Title: AGFG2, ArfGAP with FG repeats 2 in Bos taurus [A0A3Q1M883]

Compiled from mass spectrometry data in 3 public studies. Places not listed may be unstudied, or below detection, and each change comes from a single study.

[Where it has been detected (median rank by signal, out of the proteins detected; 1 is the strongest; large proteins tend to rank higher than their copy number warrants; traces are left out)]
- submandibular gland  #2000 of 3100 (1 study)
- granulosa cells  #2600 of 4100 (1 study)

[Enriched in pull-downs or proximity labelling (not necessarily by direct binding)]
- anti-alpha4s pull-down vs OX8 control antibody pull-down — immunoprecipitates from bovine testis — 140x (n=4)